acpP1 Acyl carrier protein 1 in Pseudomonas aeruginosa

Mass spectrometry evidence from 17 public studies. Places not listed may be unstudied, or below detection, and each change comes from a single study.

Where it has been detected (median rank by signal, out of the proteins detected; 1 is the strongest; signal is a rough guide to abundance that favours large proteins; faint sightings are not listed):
cultured cells — rank 70 of 2300 (13 studies, middle half 24 to 310)
intracellular in epithelial cells (Pseudomonas aeruginosa with Homo sapiens) — rank 300 of 4200 (1 study)
cultured cells (Pseudomonas aeruginosa with Pseudomonas phage phiKZ) — rank 470 of 3000 (2 studies, 200 to 730)
cultured cells (Pseudomonas aeruginosa with Achromobacter xylosoxidans) — rank 460 of 840 (1 study)

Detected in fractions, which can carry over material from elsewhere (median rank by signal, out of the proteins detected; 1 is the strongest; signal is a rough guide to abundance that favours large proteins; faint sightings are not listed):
cultured cells, soluble fraction — rank 10 of 2200 (1 study)
cultured cells, membranes — rank 51 of 3600 (1 study)
cultured cells, extracellular vesicles — rank 180 of 1800 (1 study)

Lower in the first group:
Pseudomonas aeruginosa clinical isolate LESB58 grown in cation-adjusted Mueller-Hinton broth; carbenicillin (4 h) vs untreated 4 h control: 1.9× (n=4)
Pseudomonas aeruginosa clinical isolate LESB58 grown in cation-adjusted Mueller-Hinton broth; piperacillin (4 h) vs untreated 4 h control: 2× (n=4)